Proteins in size-exclusion fraction C of Naja ashei venom

Venom pooled from two adult Naja ashei was fractionated by size-exclusion chromatography. Fractions were defined by combining tubes from the same peak with the same SDS-PAGE band pattern, and then analysed by label-free shotgun mass spectrometry. Fraction C comes from the middle of the separation. Identifications rely on sequences from related snakes, so protein names and identifiers often come from other species.

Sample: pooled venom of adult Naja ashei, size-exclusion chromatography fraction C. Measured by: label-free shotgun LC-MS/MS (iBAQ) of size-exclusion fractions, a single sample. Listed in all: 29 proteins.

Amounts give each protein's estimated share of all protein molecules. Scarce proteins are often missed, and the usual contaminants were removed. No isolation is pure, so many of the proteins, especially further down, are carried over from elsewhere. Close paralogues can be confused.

Zinc metalloproteinase-disintegrin-like cobrin (Q9PVK7) from Naja ashei: 47%; Zinc metalloproteinase-disintegrin-like atrase-A (D5LMJ3) from Naja ashei: 14%; Phospholipase A2 'basic' (P00605) from Naja ashei: 11%; Immunoglobulin subtype domain-containing protein (A0A2D4LDN5) from Micrurus spixii: 7.5%; Zinc metalloproteinase-disintegrin-like atrase-B (D6PXE8) from Naja ashei: 1.5%; Metalloproteinase type III 2 (A0A194AS47) from Micrurus tener: 1.5%; Snake venom metalloproteinase-disintegrin-like mocarhagin (Q10749) from Naja ashei: 1.2%; Snake venom 5'-nucleotidase (A0A2I4HXH5) from Naja ashei: 0.8%; Cytotoxin 5 (P25517) from Naja ashei: 0.34%; Transferrin (Q1EL74) from Boaedon fuliginosus: 0.19%; Cysteine-rich venom protein natrin-1 (Q7T1K6) from Naja ashei: 0.17%; Cathelicidin-related peptide Pt_CRAMP2 (U5KJM6) from Bungarus fasciatus: 0.16%; Metalloproteinase 7 (A0A346CM02) from Ahaetulla prasina: 0.16%; Ecto-5-nucleotidase 1c (U3FYP9) from Micrurus fulvius: 0.15%; Naniproin (P0DSN1) from Naja ashei: 0.14%; Serine protease harobin (Q5MCS0) from Hydrophis hardwickii: 0.13%.
Cysteine-rich venom protein (P86543) from Naja ashei: 0.1%; Papilin (V8N7H9) from Ophiophagus hannah: 0.092%; Cathepsin B-like protein (U3FD65) from Micrurus fulvius: 0.073%; Ig-like domain-containing protein (A0A2D4LER7) from Micrurus spixii: 0.047%; Glia-derived nexin-like protein (A0A0B8RY19) from Philothamnus irregularis: 0.043%; Cystatin (E3P6P4) from Naja ashei: 0.041%; Vascular endothelial growth factor C (VEGFC) from Ophiophagus hannah: 0.019%; Ribonuclease T2 (RNASET2) from Ophiophagus hannah: 0.011%; SVMP-Aca-4 (R4G2D3) from Acanthophis wellsi: 0.011%; Cobra serum albumin (Q91134) from Naja ashei: 0.0042%; MTP4 (U3FWL3) from Micrurus fulvius: 0.0038%; Complement C3 (C3) from Naja ashei: 0.0031%; Sulfhydryl oxidase (QSOX1) from Ophiophagus hannah: 0.00071%.

The metalloproteinases cobrin and atrase-A lead the list, followed by a basic phospholipase A2 and an immunoglobulin-like protein. Phospholipase A2 is a small enzyme, so its presence here suggests it partly elutes earlier than its monomer size would predict, for example as a dimer or complex.